Bronchoalveolar lavage fluid proteome of PBS-instilled Thbs1-floxed control mice [1-451 of 2707]

Bronchoalveolar lavage fluid was collected from mice that carry a floxed Thbs1 allele but no PF4-Cre. They serve as controls for a megakaryocyte- and platelet-specific thrombospondin-1 knockout, and here received intratracheal PBS instead of bacteria. Thrombospondin-1 is a matricellular glycoprotein stored in platelet alpha granules that helps shape the provisional matrix after injury.

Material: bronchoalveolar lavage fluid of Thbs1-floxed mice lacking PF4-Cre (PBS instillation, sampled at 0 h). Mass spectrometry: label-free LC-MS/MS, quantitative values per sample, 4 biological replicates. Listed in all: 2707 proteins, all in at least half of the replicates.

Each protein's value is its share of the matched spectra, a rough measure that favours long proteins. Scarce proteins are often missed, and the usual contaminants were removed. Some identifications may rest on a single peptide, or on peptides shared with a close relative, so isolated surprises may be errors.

gene,protein name,amount (ppm),detected in
Alb,Albumin,86000,4/4
Tf,Serotransferrin,19000,4/4
Serpina1c,Alpha-1-antitrypsin 1-3,17000,4/4
Aldh1a1,Aldehyde dehydrogenase 1A1,16000,4/4
Serpina1a,Alpha-1-antitrypsin 1-1,15000,3/4
Serpina1d,Alpha-1-antitrypsin 1-4,13000,4/4
C3,Complement C3,12000,4/4
Selenbp1,Methanethiol oxidase,12000,4/4
Serpina1b,Alpha-1-antitrypsin 1-2,11000,4/4
Aldh1a7,"Aldehyde dehydrogenase, cytosolic 1",10000,4/4
Selenbp2,Selenium-binding protein 2,9200,3/4
Serpina1e,Alpha-1-antitrypsin 1-5,7800,4/4
C5,Complement C5,7600,4/4
Serpina3k,Serine protease inhibitor A3K,6600,4/4
Hp,Haptoglobin,6200,4/4
Chi3l1,Chitinase-3-like protein 1,6200,4/4
Actg1,"Actin, cytoplasmic 2",6100,4/4
Cbr2,Carbonyl reductase [NADPH] 2,5800,4/4
Serpina3m,Serine protease inhibitor A3M,5000,4/4
Gsto1,Glutathione S-transferase omega-1,4900,4/4
Plg,Plasminogen,4800,4/4
Hpx,Hemopexin,4700,4/4
Cp,Ceruloplasmin,4600,4/4
Gsn,Gelsolin,4500,4/4
Actc1,"Actin, alpha cardiac muscle 1",4400,4/4
Sftpa1,Pulmonary surfactant-associated protein A,4400,4/4
Gstm1,Glutathione S-transferase Mu 1,4400,4/4
Hbb-b1,Hemoglobin subunit beta-1,4300,4/4
Myh9,Myosin-9,4200,4/4
Kng1,Kininogen-1,4100,4/4
Gc,Vitamin D-binding protein,3900,4/4
Cyp2f2,Cytochrome P450 2F2,3900,4/4
Prdx6,Peroxiredoxin-6,3700,4/4
Hba,Hemoglobin subunit alpha,3600,4/4
Chil3,Chitinase-like protein 3,3600,4/4
Lyz2,Lysozyme C-2,3500,4/4
Pzp,Pregnancy zone protein,3500,4/4
Tubb4b,Tubulin beta-4B chain,3400,4/4
Ahsg,Alpha-2-HS-glycoprotein,3300,4/4
Hsp90ab1,Heat shock protein HSP 90-beta,3200,4/4
Gapdh,Glyceraldehyde-3-phosphate dehydrogenase,3100,4/4
Tubb4a,Tubulin beta-4A chain,3000,4/4
Cfh,Complement factor H,3000,4/4
Ces1c,Carboxylesterase 1C,3000,4/4
Tubb5,Tubulin beta-5 chain,3000,4/4
Eef2,Elongation factor 2,2700,4/4
Hspa8,Heat shock cognate 71 kDa protein,2700,4/4
Sod1,Superoxide dismutase [Cu-Zn],2600,4/4
Hsp90aa1,Heat shock protein HSP 90-alpha,2600,4/4
Myh14,Myosin-14,2600,4/4
Ltf,Lactotransferrin,2600,4/4
Tubb2a,Tubulin beta-2A chain,2600,3/4
Prdx1,Peroxiredoxin-1,2500,4/4
Mug1,Murinoglobulin-1,2500,4/4
Ldhb,L-lactate dehydrogenase B chain,2500,4/4
Ppia,Peptidyl-prolyl cis-trans isomerase A,2500,4/4
Fn1,Fibronectin,2500,4/4
Vim,Vimentin,2400,4/4
Anxa1,Annexin A1,2400,4/4
Gstm2,Glutathione S-transferase Mu 2,2300,4/4
Aldh2,"Aldehyde dehydrogenase, mitochondrial",2300,4/4
Krt8,"Keratin, type II cytoskeletal 8",2300,4/4
Lcp1,Plastin-2,2300,4/4
Sftpd,Pulmonary surfactant-associated protein D,2300,4/4
Pkm,Pyruvate kinase PKM,2200,4/4
Plec,Plectin,2200,4/4
Ces1d,Carboxylesterase 1D,2200,4/4
Anxa6,Annexin A6,2200,4/4
Bpifb1,BPI fold-containing family B member 1,2100,4/4
Msn,Moesin,2000,4/4
Anxa2,Annexin A2,2000,4/4
Eef1a1,Elongation factor 1-alpha 1,2000,4/4
Idh1,Isocitrate dehydrogenase [NADP] cytoplasmic,2000,4/4
Bpifb9a,Vomeromodulin,2000,4/4
Chil4,Chitinase-like protein 4,2000,4/4
Pgk1,Phosphoglycerate kinase 1,2000,4/4
Fasn,Fatty acid synthase,1900,4/4
Flna,Filamin-A,1900,4/4
sp.ALBU.HUMAN.,,1900,4/4
Serpina3n,Serine protease inhibitor A3N,1900,4/4
Anxa5,Annexin A5,1900,4/4
Pgd,"6-phosphogluconate dehydrogenase, decarboxylating",1900,4/4
Gstp1,Glutathione S-transferase P 1,1900,4/4
Iqgap1,Ras GTPase-activating-like protein IQGAP1,1800,4/4
F2,Prothrombin,1800,4/4
Eno1,Alpha-enolase,1800,4/4
Tkt,Transketolase,1800,4/4
Serpina3c,Serine protease inhibitor A3C,1800,4/4
Gdi2,Rab GDP dissociation inhibitor beta,1700,4/4
Ywhaz,14-3-3 protein zeta/delta,1700,4/4
P01864,Ig gamma-2A chain C region secreted form,1700,4/4
Igkc,Immunoglobulin kappa constant,1700,4/4
Actn4,Alpha-actinin-4,1700,4/4
Dync1h1,Cytoplasmic dynein 1 heavy chain 1,1700,4/4
Vcp,Transitional endoplasmic reticulum ATPase,1600,4/4
Ighg2b,Immunoglobulin heavy constant gamma 2B,1600,4/4
Aldh3a1,"Aldehyde dehydrogenase, dimeric NADP-preferring",1600,4/4
Ldha,L-lactate dehydrogenase A chain,1600,4/4
Actn1,Alpha-actinin-1,1600,4/4
Cfb,Complement factor B,1600,4/4
Hspa5,Endoplasmic reticulum chaperone BiP,1600,4/4
Apoh,Beta-2-glycoprotein 1,1500,4/4
P4hb,Protein disulfide-isomerase,1500,4/4
Itih4,"Inter alpha-trypsin inhibitor, heavy chain 4",1500,4/4
Serpinc1,Antithrombin-III,1500,4/4
Pnp,Purine nucleoside phosphorylase,1500,4/4
Inhca,Inhibitor of carbonic anhydrase,1500,4/4
Vcl,Vinculin,1500,4/4
Tgm2,Protein-glutamine gamma-glutamyltransferase 2,1500,4/4
Tln1,Talin-1,1400,4/4
Gsta4,Glutathione S-transferase A4,1400,4/4
Cltc,Clathrin heavy chain 1,1400,4/4
Ttr,Transthyretin,1400,4/4
Por,NADPH--cytochrome P450 reductase,1400,4/4
Mup2,Major urinary protein 2,1400,4/4
Uba1,Ubiquitin-like modifier-activating enzyme 1,1400,4/4
H2bc14,Histone H2B type 1-M,1400,4/4
Ezr,Ezrin,1400,4/4
Hsp90b1,Endoplasmin,1400,4/4
Tuba1b,Tubulin alpha-1B chain,1400,4/4
Pdia3,Protein disulfide-isomerase A3,1300,4/4
Pfn1,Profilin-1,1300,4/4
Fga,Fibrinogen alpha chain,1300,4/4
Anxa4,Annexin A4,1300,4/4
Fgg,Fibrinogen gamma chain,1300,4/4
Qsox1,Sulfhydryl oxidase 1,1200,4/4
Wdr1,WD repeat-containing protein 1,1200,4/4
Mup18,Major urinary protein 18,1200,4/4
Krt7,"Keratin, type II cytoskeletal 7",1200,4/4
Tuba4a,Tubulin alpha-4A chain,1200,4/4
Pygb,"Glycogen phosphorylase, brain form",1200,4/4
Aox3,Aldehyde oxidase 3,1200,4/4
Dstn,Destrin,1200,4/4
Ywhaq,14-3-3 protein theta,1200,4/4
C4b,Complement C4-B,1200,4/4
Gstm4,Glutathione S-transferase Mu 4,1200,4/4
Tpi1,Triosephosphate isomerase,1200,4/4
Fgb,Fibrinogen beta chain,1200,4/4
Pls3,Plastin-3,1200,4/4
Ywhab,14-3-3 protein beta/alpha,1200,4/4
Ighg1,"Ig gamma-1 chain C region, membrane-bound form",1200,4/4
Serpinb6,Serpin B6,1100,4/4
Pgm1,Phosphoglucomutase-1,1100,4/4
Clca1,Calcium-activated chloride channel regulator 1,1100,4/4
Aldoa,Fructose-bisphosphate aldolase A,1100,4/4
Ywhae,14-3-3 protein epsilon,1100,4/4
Icam1,Intercellular adhesion molecule 1,1100,4/4
Arhgdia,Rho GDP-dissociation inhibitor 1,1100,4/4
Ywhag,14-3-3 protein gamma,1100,4/4
Sptan1,"Spectrin alpha chain, non-erythrocytic 1",1100,4/4
Hspa2,Heat shock-related 70 kDa protein 2,1100,4/4
Chia,Acidic mammalian chitinase,1100,4/4
Gsta3,Glutathione S-transferase A3,1100,4/4
Mdh1,"Malate dehydrogenase, cytoplasmic",1100,4/4
Atp5f1b,"ATP synthase F(1) complex catalytic subunit beta, mitochondrial",1100,4/4
Anxa3,Annexin A3,1100,4/4
Akr1a1,Aldo-keto reductase family 1 member A1,1100,4/4
sp.PRDX1.HUMAN.,,1100,4/4
Cbr1,Carbonyl reductase [NADPH] 1,1000,4/4
Gclc,Glutamate--cysteine ligase catalytic subunit,1000,4/4
Gpi,Glucose-6-phosphate isomerase,1000,4/4
Hspa4,Heat shock 70 kDa protein 4,1000,4/4
Afm,Afamin,1000,4/4
H1-3,Histone H1.3,1000,4/4
Ephx1,Epoxide hydrolase 1,1000,4/4
Akr1b1,Aldo-keto reductase family 1 member B1,990,4/4
Tagln2,Transgelin-2,980,4/4
Ftl1,Ferritin light chain 1,970,4/4
Prep,Prolyl endopeptidase,960,4/4
H1-4,Histone H1.4,950,3/4
Krt18,"Keratin, type I cytoskeletal 18",950,4/4
Lyz1,Lysozyme C-1,910,4/4
Ywhah,14-3-3 protein eta,910,4/4
Capn2,Calpain-2 catalytic subunit,900,4/4
H2ac4,Histone H2A type 1-B,900,4/4
Eif4a1,Eukaryotic initiation factor 4A-I,880,4/4
Cndp2,Cytosolic non-specific dipeptidase,880,4/4
Apoa4,Apolipoprotein A-IV,880,4/4
Sfn,14-3-3 protein sigma,870,4/4
Pigr,Polymeric immunoglobulin receptor,870,4/4
Tubb6,Tubulin beta-6 chain,860,4/4
Gdi1,Rab GDP dissociation inhibitor alpha,860,4/4
Pdcd6ip,Programmed cell death 6-interacting protein,850,4/4
Ctss,Cathepsin S,840,4/4
Fetub,Fetuin-B,830,4/4
Pabpc1,Polyadenylate-binding protein 1,830,4/4
Cfi,Complement factor I,830,4/4
Prdx2,Peroxiredoxin-2,820,4/4
Serpinf2,Alpha-2-antiplasmin,820,4/4
Enpep,Glutamyl aminopeptidase,820,4/4
Nrp1,Neuropilin-1,820,4/4
Taldo1,Transaldolase,820,4/4
Ptgr1,Prostaglandin reductase 1,810,4/4
Rnh1,Ribonuclease inhibitor,800,4/4
Rdx,Radixin,800,4/4
Calr,Calreticulin,800,4/4
Acsl1,Long-chain-fatty-acid--CoA ligase 1,800,4/4
Nme2,Nucleoside diphosphate kinase B,800,4/4
Fmo3,Flavin-containing monooxygenase 3,780,4/4
Hrg,Histidine-rich glycoprotein,780,4/4
Aco1,Cytoplasmic aconitate hydratase,770,4/4
Eef1a2,Elongation factor 1-alpha 2,770,3/4
Nme1,Nucleoside diphosphate kinase A,770,4/4
Acly,ATP-citrate synthase,770,4/4
Hspa1b,Heat shock 70 kDa protein 1B,770,4/4
Fkbp4,Peptidyl-prolyl cis-trans isomerase FKBP4,760,4/4
Cyp2a5,Cytochrome P450 2A5,760,4/4
Pcbp1,Poly(rC)-binding protein 1,760,4/4
Anxa7,Annexin A7,740,4/4
Adh7,All-trans-retinol dehydrogenase [NAD(+)] ADH7,740,4/4
Glod4,Glyoxalase domain-containing protein 4,740,4/4
Cct3,T-complex protein 1 subunit gamma,730,4/4
Tppp3,Tubulin polymerization-promoting protein family member 3,730,4/4
Sec14l4,SEC14-like protein 4,730,4/4
Mthfd1,"C-1-tetrahydrofolate synthase, cytoplasmic",730,4/4
Aco2,"Aconitate hydratase, mitochondrial",730,4/4
H2bc12,Histone H2B type 1-K,720,2/4
Rps27a,Ubiquitin-ribosomal protein eS31 fusion protein,720,4/4
Gsta1,Glutathione S-transferase A1,720,4/4
Pgam1,Phosphoglycerate mutase 1,720,4/4
Cat,Catalase,720,4/4
Eno3,Beta-enolase,710,4/4
Sptbn1,"Spectrin beta chain, non-erythrocytic 1",710,4/4
Cct8,T-complex protein 1 subunit theta,710,4/4
Rps3,Small ribosomal subunit protein uS3,710,4/4
Anpep,Aminopeptidase N,700,4/4
Atic,Bifunctional purine biosynthesis protein ATIC,690,4/4
Clu,Clusterin,690,4/4
Anxa11,Annexin A11,690,4/4
Cap1,Adenylyl cyclase-associated protein 1,690,4/4
Rnpep,Aminopeptidase B,690,4/4
Sult1d1,Sulfotransferase 1 family member D1,690,4/4
H4c1,Histone H4,690,4/4
Gpx1,Glutathione peroxidase 1,690,4/4
Got1,"Aspartate aminotransferase, cytoplasmic",680,4/4
Dsp,Desmoplakin,680,4/4
Egfr,Epidermal growth factor receptor,680,4/4
Dpysl2,Dihydropyrimidinase-related protein 2,680,4/4
Atp5f1a,"ATP synthase F(1) complex subunit alpha, mitochondrial",680,4/4
Apoa1,Apolipoprotein A-I,680,4/4
Npc2,NPC intracellular cholesterol transporter 2,670,4/4
Krt19,"Keratin, type I cytoskeletal 19",660,4/4
Vdac1,Non-selective voltage-gated ion channel VDAC1,660,4/4
Stip1,Stress-induced-phosphoprotein 1,660,4/4
G6pdx,Glucose-6-phosphate 1-dehydrogenase X,660,4/4
Idh2,"Isocitrate dehydrogenase [NADP], mitochondrial",650,4/4
Hspd1,"60 kDa heat shock protein, mitochondrial",650,4/4
Rps3a,Small ribosomal subunit protein eS1,650,4/4
Lta4h,Leukotriene A-4 hydrolase,650,4/4
Hsph1,Heat shock protein 105 kDa,650,4/4
Lmna,Prelamin-A/C,650,4/4
Lap3,Cytosol aminopeptidase,640,4/4
Gpd1l,Glycerol-3-phosphate dehydrogenase 1-like protein,630,4/4
Npepps,Puromycin-sensitive aminopeptidase,620,4/4
Arpc2,Actin-related protein 2/3 complex subunit 2,620,4/4
Cyp4b1,Cytochrome P450 4B1,620,4/4
Cfd,Complement factor D,620,4/4
Ca2,Carbonic anhydrase 2,610,4/4
Eml2,Echinoderm microtubule-associated protein-like 2,610,4/4
Serpind1,Heparin cofactor 2,610,4/4
Ctsb,Cathepsin B,610,4/4
Dcxr,L-xylulose reductase,610,4/4
H1-5,Histone H1.5,610,4/4
Serpinb1a,Leukocyte elastase inhibitor A,610,4/4
Sec14l2,SEC14-like protein 2,610,4/4
Lifr,Leukemia inhibitory factor receptor,610,4/4
Itih1,Inter-alpha-trypsin inhibitor heavy chain H1,600,4/4
Slc4a1,Band 3 anion transport protein,600,4/4
Ckm,Creatine kinase M-type,600,4/4
Azgp1,Zinc-alpha-2-glycoprotein,600,4/4
Ctsc,Dipeptidyl peptidase 1,600,4/4
Fabp5,Fatty acid-binding protein 5,590,4/4
Gpx3,Glutathione peroxidase 3,590,4/4
Hmgb1,High mobility group protein B1,590,4/4
Lcn2,Neutrophil gelatinase-associated lipocalin,590,4/4
Bpnt1,"3'(2'),5'-bisphosphate nucleotidase 1",580,4/4
Glul,Glutamine synthetase,580,4/4
Hspb1,Heat shock protein beta-1,580,4/4
Capza2,F-actin-capping protein subunit alpha-2,570,4/4
Ugt1a6,UDP-glucuronosyltransferase 1A6,570,4/4
Amy1,Alpha-amylase 1,570,4/4
Blvra,Biliverdin reductase A,570,4/4
Tcp1,T-complex protein 1 subunit alpha,570,4/4
Itih2,Inter-alpha-trypsin inhibitor heavy chain H2,570,4/4
Cfl1,Cofilin-1,570,4/4
Tpm3,Tropomyosin alpha-3 chain,560,4/4
Nudc,Nuclear migration protein nudC,560,4/4
Hspa4l,Heat shock 70 kDa protein 4L,550,4/4
Pygl,"Glycogen phosphorylase, liver form",550,4/4
Wars1,"Tryptophan--tRNA ligase, cytoplasmic",550,4/4
A2ml1,Alpha-2-macroglobulin-like protein 1,550,4/4
Ctsd,Cathepsin D,550,4/4
Dars1,"Aspartate--tRNA ligase, cytoplasmic",550,4/4
Myof,Myoferlin,540,4/4
Capn1,Calpain-1 catalytic subunit,540,4/4
Vwa5a,von Willebrand factor A domain-containing protein 5A,540,4/4
Ighm,Immunoglobulin heavy constant mu,540,4/4
Vars1,Valine--tRNA ligase,540,4/4
Pc,"Pyruvate carboxylase, mitochondrial",540,4/4
Cbr3,Carbonyl reductase [NADPH] 3,540,4/4
Jup,Junction plakoglobin,540,4/4
Cyb5r3,NADH-cytochrome b5 reductase 3,540,4/4
Cand1,Cullin-associated NEDD8-dissociated protein 1,540,4/4
Alcam,CD166 antigen,530,4/4
Acadl,"Long-chain specific acyl-CoA dehydrogenase, mitochondrial",530,4/4
Gstm5,Glutathione S-transferase Mu 5,530,4/4
Txn,Thioredoxin,530,4/4
Rrbp1,Ribosome-binding protein 1,530,4/4
Eif4a2,Eukaryotic initiation factor 4A-II,520,4/4
Actr3,Actin-related protein 3,520,4/4
Usp5,Ubiquitin carboxyl-terminal hydrolase 5,520,4/4
Ahcy,Adenosylhomocysteinase,520,4/4
Gsr,"Glutathione reductase, mitochondrial",520,4/4
Ddx21,Nucleolar RNA helicase 2,520,3/4
Pcbp2,Poly(rC)-binding protein 2,510,4/4
Prdx5,"Peroxiredoxin-5, mitochondrial",510,4/4
Ganab,Neutral alpha-glucosidase AB,510,4/4
Lgals3,Galectin-3,510,4/4
Sod3,Extracellular superoxide dismutase [Cu-Zn],510,4/4
Myl12b,Myosin regulatory light chain 12B,510,4/4
Rhoa,Transforming protein RhoA,500,4/4
Tst,Thiosulfate sulfurtransferase,500,4/4
Hnrnpa2b1,Heterogeneous nuclear ribonucleoproteins A2/B1,500,4/4
Atp1a1,Sodium/potassium-transporting ATPase subunit alpha-1,500,4/4
Serpina6,Corticosteroid-binding globulin,500,4/4
Park7,Parkinson disease protein 7 homolog,500,4/4
Efemp1,EGF-containing fibulin-like extracellular matrix protein 1,500,4/4
Mdh2,"Malate dehydrogenase, mitochondrial",500,4/4
Napsa,Napsin-A,500,4/4
Akr1c13,Aldo-keto reductase family 1 member C13,490,4/4
Cct2,T-complex protein 1 subunit beta,490,4/4
Copa,Coatomer subunit alpha,490,4/4
Apoe,Apolipoprotein E,490,4/4
F12,Coagulation factor XII,490,4/4
Clic1,Chloride intracellular channel protein 1,490,4/4
Man2b1,Lysosomal alpha-mannosidase,490,4/4
C8a,Complement component C8 alpha chain,490,4/4
Atp6v1a,V-type proton ATPase catalytic subunit A,490,4/4
P01878,Ig alpha chain C region,480,4/4
Serpinf1,Pigment epithelium-derived factor,480,4/4
P03987,Ig gamma-3 chain C region,480,4/4
Eif5a,Eukaryotic translation initiation factor 5A-1,480,4/4
Snd1,Staphylococcal nuclease domain-containing protein 1,480,4/4
Psma1,Proteasome subunit alpha type-1,480,4/4
Rac1,Ras-related C3 botulinum toxin substrate 1,480,4/4
Cotl1,Coactosin-like protein,470,4/4
C9,Complement component C9,470,4/4
Cdc42,Cell division control protein 42 homolog,470,4/4
Lrp1,Prolow-density lipoprotein receptor-related protein 1,470,4/4
Sftpb,Pulmonary surfactant-associated protein B,460,4/4
Ahcyl2,Putative adenosylhomocysteinase 3,460,4/4
Klkb1,Plasma kallikrein,460,4/4
Rab1a,Ras-related protein Rab-1A,460,4/4
Prdx4,Peroxiredoxin-4,460,4/4
Pfkl,"ATP-dependent 6-phosphofructokinase, liver type",460,4/4
Adh5,Alcohol dehydrogenase class-3,460,4/4
Blvrb,Flavin reductase (NADPH),460,4/4
Adipoq,Adiponectin,460,4/4
C8b,Complement component C8 beta chain,460,4/4
Pygm,"Glycogen phosphorylase, muscle form",460,3/4
Hist2h2aa1,Histone H2A type 2-A,460,3/4
Rpl6,Large ribosomal subunit protein eL6,460,4/4
Akr1e2,"1,5-anhydro-D-fructose reductase",460,4/4
Cxcl15,C-X-C motif chemokine 15,460,4/4
Reg3g,Regenerating islet-derived protein 3-gamma,460,4/4
Spr,Sepiapterin reductase,450,4/4
Vtn,Vitronectin,450,4/4
Ctsz,Cathepsin Z,450,4/4
Nsfl1c,NSFL1 cofactor p47,450,4/4
Cct4,T-complex protein 1 subunit delta,450,4/4
Xdh,Xanthine dehydrogenase/oxidase,450,4/4
Gprc5a,Retinoic acid-induced protein 3,450,4/4
Cd14,Monocyte differentiation antigen CD14,450,4/4
Bcam,Basal cell adhesion molecule,450,4/4
Cct5,T-complex protein 1 subunit epsilon,450,4/4
Esd,S-formylglutathione hydrolase,440,4/4
Lasp1,LIM and SH3 domain protein 1,440,4/4
Mrc1,Macrophage mannose receptor 1,440,4/4
S100a9,Protein S100-A9,440,4/4
Scgb1a1,Uteroglobin,440,4/4
Fmo2,Dimethylaniline monooxygenase [N-oxide-forming] 2,430,4/4
Pgm3,Phosphoacetylglucosamine mutase,430,4/4
Gpx4,Phospholipid hydroperoxide glutathione peroxidase GPX4,430,4/4
Agt,Angiotensinogen,430,4/4
Diaph1,Protein diaphanous homolog 1,430,4/4
Ppib,Peptidyl-prolyl cis-trans isomerase B,430,4/4
Rpl7a,Large ribosomal subunit protein eL8,430,4/4
Nherf1,Na(+)/H(+) exchange regulatory cofactor NHE-RF1,430,4/4
Gpd1,"Glycerol-3-phosphate dehydrogenase [NAD(+)], cytoplasmic",430,4/4
Lpl,Lipoprotein lipase,420,4/4
Numa1,Nuclear mitotic apparatus protein 1,420,4/4
Hk1,Hexokinase-1,420,4/4
Akr1b8,Aldose reductase-related protein 2,420,4/4
Coro1c,Coronin-1C,420,4/4
Arf3,ADP-ribosylation factor 3,420,4/4
Dpp3,Dipeptidyl peptidase 3,420,4/4
Kif5b,Kinesin-1 heavy chain,410,4/4
Myl6,Myosin light polypeptide 6,410,4/4
Serbp1,SERPINE1 mRNA-binding protein 1,410,4/4
Spta1,"Spectrin alpha chain, erythrocytic 1",410,4/4
Txnrd1,"Thioredoxin reductase 1, cytoplasmic",410,4/4
Uap1l1,UDP-N-acetylhexosamine pyrophosphorylase-like protein 1,410,4/4
Cmpk1,UMP-CMP kinase,410,4/4
Mki67,Proliferation marker protein Ki-67,410,3/4
Eef1d,Elongation factor 1-delta,410,4/4
Alad,Delta-aminolevulinic acid dehydratase,400,4/4
Slc25a5,ADP/ATP translocase 2,400,4/4
Etfb,Electron transfer flavoprotein subunit beta,400,4/4
Aldh1l1,Cytosolic 10-formyltetrahydrofolate dehydrogenase,400,4/4
Pa2g4,Proliferation-associated protein 2G4,400,4/4
Rnase4,Ribonuclease 4,400,4/4
Sri,Sorcin,400,4/4
Pgam2,Phosphoglycerate mutase 2,400,4/4
Rpn1,Dolichyl-diphosphooligosaccharide--protein glycosyltransferase subunit 1,400,4/4
H2-Q10,"H-2 class I histocompatibility antigen, Q10 alpha chain",400,4/4
Actr2,Actin-related protein 2,390,4/4
Ran,GTP-binding nuclear protein Ran,390,4/4
Atp6v1b2,"V-type proton ATPase subunit B, brain isoform",390,4/4
Gsta2,Glutathione S-transferase A2,390,3/4
Fhl1,Four and a half LIM domains protein 1,390,4/4
Asah1,Acid ceramidase,390,4/4
Aars1,"Alanine--tRNA ligase, cytoplasmic",390,4/4
Rab1b,Ras-related protein Rab-1B,390,4/4
Arhgap1,Rho GTPase-activating protein 1,390,4/4
Rpl17,Large ribosomal subunit protein uL22,390,4/4
Hnrnpk,Heterogeneous nuclear ribonucleoprotein K,390,4/4
Ap1b1,AP-1 complex subunit beta-1,390,4/4
Ace,Angiotensin-converting enzyme,380,4/4
Gda,Guanine deaminase,380,4/4
Acat2,"Acetyl-CoA acetyltransferase, cytosolic",380,4/4
Tgfbi,Transforming growth factor-beta-induced protein ig-h3,380,4/4
Capns1,Calpain small subunit 1,380,4/4
Oat,"Ornithine aminotransferase, mitochondrial",380,4/4
Coro1a,Coronin-1A,380,4/4
Niban2,Protein Niban 2,380,4/4
Rps2,Small ribosomal subunit protein uS5,380,4/4
Cpm,Carboxypeptidase M,380,4/4
Sec31a,Protein transport protein Sec31A,380,4/4
Eprs1,Bifunctional glutamate/proline--tRNA ligase,380,4/4
Psma4,Proteasome subunit alpha type-4,380,4/4
Eef1g,Elongation factor 1-gamma,380,4/4
Pebp1,Phosphatidylethanolamine-binding protein 1,380,4/4
Apeh,Acylamino-acid-releasing enzyme,380,4/4
Atp2a2,Sarcoplasmic/endoplasmic reticulum calcium ATPase 2,380,4/4
Cab39,Calcium-binding protein 39,380,4/4
Cpne3,Copine-3,370,4/4
Il1rap,Interleukin-1 receptor accessory protein,370,4/4
Ddb1,DNA damage-binding protein 1,370,4/4
Lum,Lumican,370,4/4
Ckb,Creatine kinase B-type,370,4/4
Capza1,F-actin-capping protein subunit alpha-1,370,4/4

Plasma proteins such as albumin, transferrin, the alpha-1-antitrypsin isoforms and complement C3 lead the list, as expected for lavage fluid that contains serum proteins crossing the alveolar barrier. Enzymes typical of airway club cells, such as Cyp2f2, Aldh1a1 and Cbr2, rank high, and surfactant protein A is also present.